Small ribosomal subunit protein uS4 (RPS9), Macaca fascicularis

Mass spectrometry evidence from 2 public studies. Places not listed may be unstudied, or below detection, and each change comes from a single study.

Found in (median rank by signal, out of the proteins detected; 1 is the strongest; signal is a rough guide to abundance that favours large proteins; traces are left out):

cerebral cortex — no. 1300 of 5300 (1 study)
spinal cord — no. 1500 of 5200 (1 study)

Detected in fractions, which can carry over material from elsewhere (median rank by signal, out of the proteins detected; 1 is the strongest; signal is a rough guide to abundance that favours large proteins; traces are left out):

cerebral cortex, synaptosomes — no. 1300 of 7900 (1 study)